Title: Homo sapiens Gamma-aminobutyric acid type B receptor subunit 2 (GABBR2)

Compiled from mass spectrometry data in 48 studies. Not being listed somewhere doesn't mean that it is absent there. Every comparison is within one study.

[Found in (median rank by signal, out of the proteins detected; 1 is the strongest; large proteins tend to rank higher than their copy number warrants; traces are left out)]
- prefrontal cortex; no. 1000 of 8500 (1 study)
- CA1 region of hippocampus; no. 980 of 5300 (1 study)
- premotor cortex; no. 820 of 3700 (1 study)
- entorhinal cortex; no. 950 of 4800 (1 study)
- perirhinal cortex; no. 1000 of 4900 (1 study)
- temporal cortex; no. 1000 of 4800 (2 studies, 820 to 1200)
- white matter; no. 1200 of 6900 (1 study)
- hippocampus; no. 1200 of 4200 (3 studies, 1100 to 2000)
- cerebellum; no. 1200 of 3700 (5 studies, 920 to 2400)
- cerebral cortex; no. 1400 of 5500 (5 studies, 1400 to 1600)
- dentate gyrus; no. 1700 of 4900 (1 study)
- hippocampal graft (Homo sapiens with Mus musculus); no. 2200 of 7600 (1 study)
- iPSC-derived neurons; no. 2300 of 7600 (2 studies, 1800 to 2900)
- motor cortex; no. 1800 of 3000 (1 study)
- meninges; no. 1600 of 2400 (1 study)
- frontal cortex; no. 2300 of 4100 (3 studies, 1500 to 2500)
- iPSC-derived cortical neurons; no. 2500 of 4600 (1 study)
- middle temporal gyrus; no. 2100 of 3200 (1 study)
- cortical organoids; no. 2900 of 6100 (1 study)
- brain; no. 2600 of 4700 (5 studies, 580 to 3500)
- occipital cortex; no. 2300 of 3800 (1 study)
- high-grade glioma; no. 2600 of 4600 (1 study)
- substantia nigra; no. 2700 of 5000 (2 studies, 2500 to 3000)
- temporal lobe; no. 2400 of 3800 (1 study)
- sensorimotor cortex; no. 2200 of 3200 (1 study)
- medulloblastoma; no. 5100 of 8200 (1 study)
- medulloblastoma tumor; no. 5200 of 8300 (1 study)
- D283 Med cells; no. 6400 of 9600 (1 study)

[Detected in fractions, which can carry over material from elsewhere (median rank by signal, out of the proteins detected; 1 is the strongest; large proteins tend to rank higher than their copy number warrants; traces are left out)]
- cerebral cortex, synaptoneurosomes; no. 850 of 5400 (1 study)
- angular gyrus, sarkosyl-insoluble fraction; no. 1400 of 7500 (1 study)

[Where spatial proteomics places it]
- plasma membrane; iNeurons

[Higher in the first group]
- 10-week cortical organoids differentiated from human induced pluripotent stem cells vs human induced pluripotent stem cells (UCLiOO017-A-1 line) | cortical organoids (IDMA medium) vs undifferentiated iPSCs | quantified only in IDMA organoid (n=3)
- 10-week cortical organoids differentiated from human induced pluripotent stem cells vs human induced pluripotent stem cells (UCLiOO017-A-1 line) | cortical organoids (BrainPhys medium) vs undifferentiated iPSCs | quantified only in BrainPhys organoid (n=3)
- human hiPSC-derived Ngn2-induced neurons vs human hiPSCs | Ngn2-induced neurons (18 days) vs hiPSCs | 11x (n=2)
- human iPSC-derived cells carrying doxycycline-inducible NGN2, cultured feeder-free | day 7 of neuronal induction vs undifferentiated iPSCs | quantified only in Day 7 neurons (n=3)
- human iPSC-derived cells carrying doxycycline-inducible NGN2, cultured feeder-free | day 14 of neuronal induction vs undifferentiated iPSCs | quantified only in Day 14 neurons (n=3)
- human KOLF2.1J iPSCs differentiated into neurons in culture | day 3 of neuronal differentiation vs undifferentiated iPSCs | quantified only in day 3 (n=5)
- human KOLF2.1J iPSCs differentiated into neurons in culture | day 7 of neuronal differentiation vs undifferentiated iPSCs | quantified only in day 7 (n=5)
- human KOLF2.1J iPSCs differentiated into neurons in culture | day 10 of neuronal differentiation vs undifferentiated iPSCs | quantified only in day 10 (n=5)
- human KOLF2.1J iPSCs differentiated into neurons in culture | day 21 of neuronal differentiation vs undifferentiated iPSCs | quantified only in day 21 (n=5)
- human KOLF2.1J iPSCs differentiated into neurons in culture | day 28 of neuronal differentiation vs undifferentiated iPSCs | quantified only in day 28 (n=5)
- human ReNcell neural stem cells differentiated into neurons | day 3 vs day 0 of neuronal induction, 2D culture | 4x (n=2)
- human ReNcell neural stem cells differentiated into neurons | day 8 vs day 0 of neuronal induction, 2D culture | 5.7x (n=2)
- human ReNcell neural stem cells differentiated into neurons | day 18 vs day 0 of neuronal induction, 2D culture | 6.4x (n=2)
- human ReNcell neural stem cells differentiated into neurons | day 3 vs day 0 of neuronal induction, 3D culture | 3.4x (n=2); this study has 2 more such comparisons
- human WI-38 fibroblast cells | aging vs control | 1.9x

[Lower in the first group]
- cultured human brain endothelial cells | interferon gamma vs untreated | 2.2x (n=3)
- NP-40-insoluble fraction of human IMR90 lung fibroblasts | replicative senescent vs proliferative | 2x (n=4)
- NP-40-insoluble fraction of human IMR90 lung fibroblasts | replicative senescent vs proliferative, both ATP-supplemented | 1.8x (n=4)
- proliferative early-passage human IMR90 lung fibroblasts | serum starvation (0.01% FBS, 1 day) vs complete medium | quantified only in untreated (n=3)
- human induced pluripotent stem cells 201B7 vs human dermal fibroblasts HDF1388 in culture | iPSC 201B7 vs parental dermal fibroblasts | quantified only in Fibroblasts (n=3)
- human PANC-1 pancreatic cancer cells | RMC-7977 (24 h) vs DMSO | 2.9x (n=3)

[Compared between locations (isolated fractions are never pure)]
- extracellular vesicles isolated by density gradient from postmortem brain tissue of individuals with Alzheimer's disease | density fraction 4 (endo-lysosomal-enriched EVs) vs fraction 1 (plasma membrane-enriched EVs) | 1.5x lower (n=8)
- cortical brain tissue of healthy adult humans | isolated cerebral vessels vs bulk cortical tissue | 4x lower (n=4)
- laser-microdissected formalin-fixed post-mortem human brain tissue | white matter vs cortex in control brain | quantified only in control cortex (n=3)